Basal body component (TCDM_09536) in Trypanosoma cruzi [V5B9Q6]

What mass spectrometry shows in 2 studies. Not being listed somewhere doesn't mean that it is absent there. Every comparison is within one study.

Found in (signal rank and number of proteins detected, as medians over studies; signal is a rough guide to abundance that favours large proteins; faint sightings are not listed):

cultured cells (Trypanosoma cruzi with Rattus norvegicus); rank 370 of 3100 (1 study)
cultured cells; rank 1400 of 3400 (2 studies, 970 to 1900)

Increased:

Trypanosoma cruzi Sylvio X10 metacyclic trypomastigotes purified from culture vs Trypanosoma cruzi Sylvio X10 epimastigotes from axenic culture | metacyclic trypomastigotes vs epimastigotes | 1.3x (n=4)
Trypanosoma cruzi Sylvio X10 amastigotes purified from infected H9-C2 cardiomyocyte cultures vs Trypanosoma cruzi Sylvio X10 epimastigotes from axenic culture | amastigotes vs epimastigotes | 2.9x (n=4)
Trypanosoma cruzi Sylvio X10 cell culture-derived trypomastigotes from infected H9-C2 cardiomyocyte cultures vs Trypanosoma cruzi Sylvio X10 epimastigotes from axenic culture | cell-derived trypomastigotes vs epimastigotes | 1.3x (n=4)